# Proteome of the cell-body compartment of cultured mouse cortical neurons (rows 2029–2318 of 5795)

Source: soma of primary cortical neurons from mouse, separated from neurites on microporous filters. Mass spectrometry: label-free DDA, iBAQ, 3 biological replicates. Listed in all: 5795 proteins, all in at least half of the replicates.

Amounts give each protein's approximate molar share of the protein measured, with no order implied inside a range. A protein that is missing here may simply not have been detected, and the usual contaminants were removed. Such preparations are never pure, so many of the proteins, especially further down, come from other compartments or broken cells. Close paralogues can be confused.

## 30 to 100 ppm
gene,description,known_location
4931406C07Rik,Ester hydrolase C11orf54 homolog,nucleus and cytoplasm
Abcd3,ATP-binding cassette sub-family D member 3,peroxisome
Abcf1,ATP-binding cassette sub-family F member 1,cytoplasm and nucleus
Ablim1,Actin-binding LIM protein 1,cytoplasm and cytoskeleton
Acadvl,"Very long-chain specific acyl-CoA dehydrogenase, mitochondrial",mitochondrion
Acp2,Lysosomal acid phosphatase,lysosome
Acss2,"Acetyl-coenzyme A synthetase, cytoplasmic",cytoplasm and cytosol
Adam23,Disintegrin and metalloproteinase domain-containing protein 23,cell membrane and secreted
Adgrl1,Adhesion G protein-coupled receptor L1,cell membrane and cell projection
Adgrl3,Adhesion G protein-coupled receptor L3,cell membrane and postsynaptic cell membrane
Afg2a,ATPase family gene 2 protein homolog A,cytoplasm and mitochondrion
Agap2,"Arf-GAP with GTPase, ANK repeat and PH domain-containing protein 2",cytoplasm and nucleus
Agap3,"Arf-GAP with GTPase, ANK repeat and PH domain-containing protein 3",cytoplasm
Agfg2,Arf-GAP domain and FG repeat-containing protein 2,
Aip,AH receptor-interacting protein,cytoplasm
Akt3,RAC-gamma serine/threonine-protein kinase,nucleus and cytoplasm
Alad,Delta-aminolevulinic acid dehydratase,cytoplasm and cytosol
Aldh7a1,Alpha-aminoadipic semialdehyde dehydrogenase,cytoplasm and cytosol
Alg10b,"Dol-P-Glc:Glc(2)Man(9)GlcNAc(2)-PP-Dol alpha-1,2-glucosyltransferase",endoplasmic reticulum
Apba1,Amyloid-beta A4 precursor protein-binding family A member 1,cytoplasm and perinuclear region
Apbb1,Amyloid beta precursor protein binding family B member 1,cell membrane and cytoplasm
Arhgef2,Rho guanine nucleotide exchange factor 2,cytoplasm and cytoskeleton
Arl6,ADP-ribosylation factor-like protein 6,cell projection and cilium membrane
Armc8,Armadillo repeat-containing protein 8,nucleus and cytoplasm
Arpp19,cAMP-regulated phosphoprotein 19,cytoplasm
Arsa,Arylsulfatase A,endoplasmic reticulum and lysosome
Asl,Argininosuccinate lyase,
Atg3,Ubiquitin-like-conjugating enzyme ATG3,cytoplasm
Atg5,Autophagy protein 5,cytoplasm and preautophagosomal structure membrane
Atp2b4,Calcium-transporting ATPase,
B3gat3,Galactosylgalactosylxylosylprotein 3-beta-glucuronosyltransferase 3,Golgi
Bloc1s2,Biogenesis of lysosome-related organelles complex 1 subunit 2,cytoplasm and cytoskeleton
Blvra,Biliverdin reductase A,cytoplasm and cytosol
Bpgm,Bisphosphoglycerate mutase,
Bpnt2,"Golgi-resident adenosine 3',5'-bisphosphate 3'-phosphatase",Golgi
Bsn,Protein bassoon,cytoplasm and presynaptic active zone
C2cd2l,Phospholipid transfer protein C2CD2L,endoplasmic reticulum and cell membrane
Camk1,Calcium/calmodulin-dependent protein kinase type 1,cytoplasm and nucleus
Camsap3,Calmodulin-regulated spectrin-associated protein 3,cytoplasm and cytoskeleton
Carhsp1,Calcium-regulated heat stable protein 1,cytoplasm and p-body
Caskin1,Caskin-1,cytoplasm
Ccar1,Cell division cycle and apoptosis regulator protein 1,cytoplasm and perinuclear region
Ccn3,CCN family member 3,secreted and cytoplasm
Cdc16,Cell division cycle protein 16 homolog,
Cdc23,Cell division cycle protein 23 homolog,
Cdc5l,Cell division cycle 5-like protein,nucleus and cytoplasm
Celf4,CUGBP Elav-like family member 4,nucleus and cytoplasm
Chid1,Chitinase domain-containing protein 1,secreted and lysosome
Chmp5,Charged multivesicular body protein 5,cytoplasm and cytosol
Clns1a,Methylosome subunit pICln,cytoplasm and cytosol
Cnbp,CCHC-type zinc finger nucleic acid binding protein,nucleus and cytoplasm
Cnksr2,Connector enhancer of kinase suppressor of ras 2,cytoplasm and membrane
Cnn3,Calponin-3,
Cnot9,CCR4-NOT transcription complex subunit 9,nucleus and cytoplasm
Cntfr,Ciliary neurotrophic factor receptor subunit alpha,cell membrane
Coa7,Cytochrome c oxidase assembly factor 7,mitochondrion
Commd8,COMM domain-containing protein 8,cytoplasm and nucleus
Commd9,COMM domain-containing protein 9,nucleus and cytoplasmic vesicle
Comtd1,Catechol O-methyltransferase domain-containing protein 1,membrane
Coro7,Coronin-7,Golgi and cytoplasmic vesicle
Cpne2,Copine-2,cytoplasm and nucleus
Cpne4,Copine-4,
Crat,Carnitine O-acetyltransferase,endoplasmic reticulum and peroxisome
Crtac1,Cartilage acidic protein 1,secreted and extracellular space
Cul5,Cullin-5,nucleus
Cwc15,Spliceosome-associated protein CWC15 homolog,nucleus
Dbt,"Lipoamide acyltransferase component of branched-chain alpha-keto acid dehydrogenase complex, mitochondrial",mitochondrion
Ddx3x/D1Pas1,ATP-dependent RNA helicase DDX3X,cell membrane and nucleus
Dhodh,"Dihydroorotate dehydrogenase (quinone), mitochondrial",mitochondrion
Dhx30,ATP-dependent RNA helicase DHX30,cytoplasm and mitochondrion
Dnaja3,"DnaJ homolog subfamily A member 3, mitochondrial",mitochondrion and cytoplasm
Dnajb4,DnaJ homolog subfamily B member 4,cytoplasm and cell membrane
Dnajb6,DnaJ homolog subfamily B member 6,cytoplasm and perinuclear region
Dnm1,Dynamin-1,
Dnmt3a,DNA (cytosine-5)-methyltransferase 3A,nucleus and chromosome
Dolpp1,Dolichyldiphosphatase 1,endoplasmic reticulum
Dtd1,D-aminoacyl-tRNA deacylase 1,nucleus and cytoplasm
Ecpas,Proteasome adapter and scaffold protein ECM29,endoplasmic reticulum and endosome
Ecsit,"Evolutionarily conserved signaling intermediate in Toll pathway, mitochondrial",cytoplasm and nucleus
Edc4,Enhancer of mRNA-decapping protein 4,cytoplasm and p-body
Eif2b4,Translation initiation factor eIF2B subunit delta,cytoplasm and cytosol
Eif2b5,Translation initiation factor eIF2B subunit epsilon,cytoplasm and cytosol
Elavl2,ELAV-like protein 2,
Epha4,Ephrin type-A receptor 4,cell membrane and cell projection
Ephb2,Ephrin type-B receptor 2,cell membrane and cell projection
Eral1,"GTPase Era, mitochondrial",mitochondrion
Exoc2,Exocyst complex component 2,midbody and midbody ring
Exoc8,Exocyst complex component 8,cytoplasm and perinuclear region
Faf2,FAS-associated factor 2,cytoplasm and lipid droplet
Fahd2a,"Oxaloacetate tautomerase Fahd2a, mitochondrial",mitochondrion
Fam120c,Constitutive coactivator of PPAR-gamma-like protein 2,
Fam163b,Protein FAM163B,membrane
Fam177a1,Protein FAM177A1,
Fbxo41,F-box only protein 41,
Fdft1,Squalene synthase,endoplasmic reticulum
Fnta,Protein farnesyltransferase/geranylgeranyltransferase type-1 subunit alpha,
Foxred1,FAD-dependent oxidoreductase domain-containing protein 1,mitochondrion
Fxyd6,FXYD domain-containing ion transport regulator 6,cell membrane
G6pc3,Glucose-6-phosphatase 3,endoplasmic reticulum
Gabra1,Gamma-aminobutyric acid receptor subunit alpha-1,postsynaptic cell membrane and cell membrane
Galnt2,Polypeptide N-acetylgalactosaminyltransferase 2,Golgi and secreted
Gatad2b,Transcriptional repressor p66-beta,nucleus and chromosome
Gcsh,"Glycine cleavage system H protein, mitochondrial",mitochondrion
Get4,Golgi to ER traffic protein 4 homolog,cytoplasm and cytosol
Glb1,Beta-galactosidase,lysosome
Golt1b,Vesicle transport protein GOT1B,Golgi
Gpx4,Phospholipid hydroperoxide glutathione peroxidase GPX4,mitochondrion and cytoplasm
Gripap1,GRIP1-associated protein 1,early endosome membrane and recycling endosome membrane
Grn,Progranulin,secreted and lysosome
Gstz1,Maleylacetoacetate isomerase,cytoplasm
Gtf2i,General transcription factor II-I,cytoplasm and nucleus
H1-1,Histone H1.1,nucleus and chromosome
H1-2,Histone H1.2,nucleus and chromosome
Hccs,Holocytochrome c-type synthase,mitochondrion and membrane
Hdac6,Protein deacetylase HDAC6,cytoplasm and cytoskeleton
Hddc2,5'-deoxynucleotidase HDDC2,
Hid1,Protein HID1,cytoplasm and Golgi
Hint3,Adenosine 5'-monophosphoramidase HINT3,cytoplasm and nucleus
Hnrnpk,Heterogeneous nuclear ribonucleoprotein K,
Hs2st1,Heparan sulfate 2-O-sulfotransferase 1,Golgi
Hspbp1,Hsp70-binding protein 1,
Ift22,Intraflagellar transport protein 22 homolog,cell projection and cilium
Impdh1,Inosine-5'-monophosphate dehydrogenase 1,cytoplasm and nucleus
Kcmf1,E3 ubiquitin-protein ligase KCMF1,cytoplasm and late endosome
Kifbp,KIF-binding protein,cytoplasm and cytoskeleton
Lgmn,Legumain,lysosome
Lhpp,Phospholysine phosphohistidine inorganic pyrophosphate phosphatase,cytoplasm and nucleus
Lpcat1,Lysophosphatidylcholine acyltransferase 1,endoplasmic reticulum and Golgi
Lrrc4b,Leucine-rich repeat-containing protein 4B,membrane and presynaptic cell membrane
Lrrc57,Leucine-rich repeat-containing protein 57,membrane
Lrrc7,Leucine-rich repeat-containing protein 7,cytoplasm and postsynaptic density
Lsm1,U6 snRNA-associated Sm-like protein LSm1,cytoplasm and p-body
Lynx1,Ly-6/neurotoxin-like protein 1,cell membrane and cell projection
M6pr,Cation-dependent mannose-6-phosphate receptor,lysosome
Maged1,Melanoma-associated antigen D1,nucleus and cytoplasm
Map9,Microtubule-associated protein 9,cytoplasm and cytoskeleton
Mapk15,Mitogen-activated protein kinase 15,cytoplasm and cytoskeleton
Mat2b,Methionine adenosyltransferase 2 subunit beta,
Mboat7,Membrane-bound acylglycerophosphatidylinositol O-acyltransferase MBOAT7,endoplasmic reticulum
Mcfd2,Multiple coagulation factor deficiency protein 2 homolog,endoplasmic reticulum and Golgi
Me2,"NAD-dependent malic enzyme, mitochondrial",mitochondrion
Mecp2,Methyl-CpG-binding protein 2,nucleus
Mien1,Migration and invasion enhancer 1,cytoplasm and cytosol
Mix23,Protein MIX23,
Mogs,Mannosyl-oligosaccharide glucosidase,endoplasmic reticulum
Mrpl23,Large ribosomal subunit protein uL23m,mitochondrion
Mrpl24,Large ribosomal subunit protein uL24m,mitochondrion
Mrpl28,Large ribosomal subunit protein bL28m,mitochondrion
Mrpl37,Large ribosomal subunit protein mL37,mitochondrion
Mrpl40,Large ribosomal subunit protein mL40,mitochondrion
Mrpl41,Large ribosomal subunit protein mL41,mitochondrion
Mrpl43,Large ribosomal subunit protein mL43,mitochondrion
Mrpl46,Large ribosomal subunit protein mL46,mitochondrion
Mrpl48,Large ribosomal subunit protein mL48,mitochondrion
Mrpl9,Large ribosomal subunit protein bL9m,mitochondrion
Mrps22,Small ribosomal subunit protein mS22,mitochondrion
Mrps23,Small ribosomal subunit protein mS23,mitochondrion
Mrps27,Small ribosomal subunit protein mS27,cytoplasm and mitochondrion
Mrps5,Small ribosomal subunit protein uS5m,mitochondrion
Mrrf,"Ribosome-recycling factor, mitochondrial",mitochondrion
Mt-Cyb,Cytochrome b,mitochondrion
Mtarc2,Mitochondrial amidoxime reducing component 2,mitochondrion and peroxisome
Mthfd1,"C-1-tetrahydrofolate synthase, cytoplasmic",cytoplasm
Nasp,Nuclear autoantigenic sperm protein,cytoplasm and nucleus
Nav1,Neuron navigator 1,cytoplasm and cytoskeleton
Ncbp2,Nuclear cap-binding protein subunit 2,nucleus and cytoplasm
Nefh,Neurofilament heavy polypeptide,cytoplasm and cytoskeleton
Nr2f1/Nr2f2,COUP transcription factor 1,nucleus
Nrxn1,Neurexin-1,presynaptic cell membrane
Nrxn3,Neurexin-3,presynaptic cell membrane
Nudt4,Diphosphoinositol polyphosphate phosphohydrolase 2,cytoplasm
Nup93,Nuclear pore complex protein Nup93,nucleus and nuclear pore complex
Nwd2,NACHT and WD repeat domain-containing protein 2,
Osgep,tRNA N6-adenosine threonylcarbamoyltransferase,cytoplasm and nucleus
Oxsr1,Serine/threonine-protein kinase OSR1,cytoplasm
Pelo,Protein pelota homolog,cytoplasm
Phf5a,PHD finger-like domain-containing protein 5A,nucleus
Phgdh,D-3-phosphoglycerate dehydrogenase,
Pi4ka,Phosphatidylinositol 4-kinase alpha,cytoplasm and cell membrane
Pitpnc1,Cytoplasmic phosphatidylinositol transfer protein 1,cytoplasm and nucleus
Pitpnm1,Membrane-associated phosphatidylinositol transfer protein 1,cytoplasm and Golgi
Polr2e,"DNA-directed RNA polymerases I, II, and III subunit RPABC1",nucleus and nucleolus
Polr2j,DNA-directed RNA polymerase II subunit RPB11,nucleus
Polr2m,Polymerase (RNA) II (DNA directed) polypeptide M,
Pomgnt2,"Protein O-linked-mannose beta-1,4-N-acetylglucosaminyltransferase 2",endoplasmic reticulum
Ppil4,Peptidyl-prolyl cis-trans isomerase-like 4,nucleus
Ppm1f,Protein phosphatase 1F,
Ppp1r14b,Protein phosphatase 1 regulatory subunit 14B,cytoplasm
Ppp1r21,Protein phosphatase 1 regulatory subunit 21,early endosome
Ppp1r9a,Neurabin-1,
Ppp2r5c,Serine/threonine-protein phosphatase 2A 56 kDa regulatory subunit gamma isoform,nucleus and chromosome
Preb,Guanine nucleotide-exchange factor SEC12,endoplasmic reticulum and nucleus
Ptcd3,Small ribosomal subunit protein mS39,mitochondrion
Ptk2b,Protein-tyrosine kinase 2-beta,cytoplasm and perinuclear region
Ptpn1,Tyrosine-protein phosphatase non-receptor type 1,endoplasmic reticulum
Rab23,Ras-related protein Rab-23,cell membrane and cytoplasm
Rab2b,Ras-related protein Rab-2B,cell membrane and endoplasmic reticulum
Rab31,Ras-related protein Rab-31,early endosome and Golgi
Rab33b,Ras-related protein Rab-33B,Golgi and preautophagosomal structure membrane
Rabggta,Geranylgeranyl transferase type-2 subunit alpha,
Rap1b,Ras-related protein Rap-1b,cell membrane and cytoplasm
Rap2a,Ras-related protein Rap-2a,midbody and cell projection
Rap2b,Ras-related protein Rap-2b,recycling endosome membrane
Rasgrf2,Ras-specific guanine nucleotide-releasing factor 2,cytoplasm and cell membrane
Rbfox3,RNA binding protein fox-1 homolog 3,nucleus and cytoplasm
Rcan1,Calcipressin-1,
Rfk,Riboflavin kinase,cytoplasm
Rgs6,Regulator of G-protein signaling 6,cytoplasm and cytosol
Rida,2-iminobutanoate/2-iminopropanoate deaminase,cytoplasm and nucleus
Rmdn3,Regulator of microtubule dynamics protein 3,mitochondrion and cytoplasm
Rnh1,Ribonuclease inhibitor,cytoplasm and nucleus
RO60,RNA-binding protein Ro60,cytoplasm
Rragc,Ras-related GTP-binding protein C,cytoplasm and nucleus
Sbf1,Myotubularin-related protein 5,cytoplasm and perinuclear region
Scd3/Scd1/Scd2/…,Acyl-CoA desaturase 3,endoplasmic reticulum and microsome membrane
Scg5,Neuroendocrine protein 7B2,secreted
Sel1l,Protein sel-1 homolog 1,endoplasmic reticulum
Selenof,Selenoprotein F,endoplasmic reticulum
Setd3,Actin-histidine N-methyltransferase,cytoplasm and nucleus
Shtn1,Shootin-1,perikaryon and cell projection
Slc1a1,Excitatory amino acid transporter 3,cell membrane and apical cell membrane
Slc25a10,Mitochondrial dicarboxylate carrier,mitochondrion
Slc25a20,Mitochondrial carnitine/acylcarnitine carrier protein,mitochondrion
Slc25a46,Mitochondrial outer membrane protein SLC25A46,mitochondrion
Slc2a13,Proton myo-inositol cotransporter,cell membrane
Slc39a7,Zinc transporter SLC39A7,endoplasmic reticulum and Golgi
Slc7a14,Solute carrier family 7 member 14,lysosome
Smdt1,"Essential MCU regulator, mitochondrial",mitochondrion
Snx7,Sorting nexin-7,early endosome membrane
Sparc,SPARC,secreted and extracellular space
Spryd7,SPRY domain-containing protein 7,
Srsf11,Serine and arginine-rich splicing factor 11,
Srsf4,Serine/arginine-rich splicing factor 4,nucleus
Stau2,Double-stranded RNA-binding protein Staufen homolog 2,cytoplasm and nucleus
Stk39,STE20/SPS1-related proline-alanine-rich protein kinase,cytoplasm and nucleus
Stmn4,Stathmin-4,Golgi and cell projection
Strbp,Spermatid perinuclear RNA-binding protein,cytoplasm and cytoskeleton
Stt3a,Dolichyl-diphosphooligosaccharide--protein glycosyltransferase subunit STT3A,endoplasmic reticulum
Stx8,Syntaxin-8,membrane
Syt5,Synaptotagmin-5,cytoplasmic vesicle and secretory vesicle
Tagln2,Transgelin-2,
Tamm41,"Phosphatidate cytidylyltransferase, mitochondrial",mitochondrion
Tango2,Transport and Golgi organization 2 homolog,cytoplasm and mitochondrion
Tbc1d10b,TBC1 domain family member 10B,cytoplasm
Tbl2,Transducin beta-like protein 2,
Thnsl1,Threonine synthase-like 1,
Thrap3,Thyroid hormone receptor-associated protein 3,nucleus and nucleoplasm
Thumpd1,THUMP domain-containing protein 1,
Tial1,Nucleolysin TIAR,nucleus and cytoplasm
Tigar,"Fructose-2,6-bisphosphatase TIGAR",cytoplasm and nucleus
Timm29,Mitochondrial import inner membrane translocase subunit Tim29,mitochondrion
Tkfc,Triokinase/FMN cyclase,
Tma7,Translation machinery-associated protein 7,
Tmeff1,Tomoregulin-1,cell membrane
Tmem127,Transmembrane protein 127,cell membrane and cytoplasm
Tmem132a,Transmembrane protein 132A,Golgi and endoplasmic reticulum
Tmem97,Sigma intracellular receptor 2,rough endoplasmic reticulum membrane and nucleus
Tmem9b,Transmembrane protein 9B,lysosome and early endosome membrane
Tmub1,Transmembrane and ubiquitin-like domain-containing protein 1,membrane and postsynaptic cell membrane
Tmx3,Protein disulfide-isomerase TMX3,endoplasmic reticulum
Tom1,Target of Myb1 membrane trafficking protein,cytoplasm and endosome membrane
Tp53bp1,TP53-binding protein 1,nucleus and chromosome
Trappc2l,Trafficking protein particle complex subunit 2-like protein,cytoplasm and perinuclear region
Trim32,E3 ubiquitin-protein ligase TRIM32,cytoplasm
Tsr2,Pre-rRNA-processing protein TSR2 homolog,
Ttc9,Tetratricopeptide repeat protein 9A,
Ttyh1,Protein tweety homolog 1,cell membrane
Ube2a/Ube2b,Ubiquitin-conjugating enzyme E2 A,late endosome and lysosome
Ube2d2,Ubiquitin-conjugating enzyme E2 D2,
Ube2g2,Ubiquitin-conjugating enzyme E2 G2,endoplasmic reticulum and lipid droplet
Ube2h,Ubiquitin-conjugating enzyme E2 H,
Ube2r2,Ubiquitin-conjugating enzyme E2 R2,
Ube3c,Ubiquitin-protein ligase E3C,
Ube4b,Ubiquitin conjugation factor E4 B,cytoplasm and nucleus
Ubfd1,Ubiquitin domain-containing protein UBFD1,
Ubr4,E3 ubiquitin-protein ligase UBR4,cytoplasm and cytoskeleton
Ubxn4,UBX domain-containing protein 4,endoplasmic reticulum and nucleus
Ubxn6,UBX domain-containing protein 6,cytoplasm and cytosol
Unc13a,Protein unc-13 homolog A,cytoplasm and cell membrane
Uros,Uroporphyrinogen-III synthase,cytoplasm and cytosol
Usp15,Ubiquitin carboxyl-terminal hydrolase 15,cytoplasm and nucleus
Vmp1,Vacuole membrane protein 1,endoplasmic reticulum and cell membrane
Vps16,Vacuolar protein sorting-associated protein 16 homolog,late endosome membrane and lysosome
Vps36,Vacuolar protein-sorting-associated protein 36,cytoplasm and endosome
Vps37b,Vacuolar protein sorting-associated protein 37B,late endosome membrane
Vps50,Syndetin,recycling endosome and membrane
Wipi2,WD repeat domain phosphoinositide-interacting protein 2,preautophagosomal structure membrane
Ythdf2,YTH domain-containing family protein 2,cytoplasm and cytosol
Zranb2,Zinc finger Ran-binding domain-containing protein 2,nucleus
Zwint,Outer kinetochore KNL1 complex subunit ZWINT,nucleus and chromosome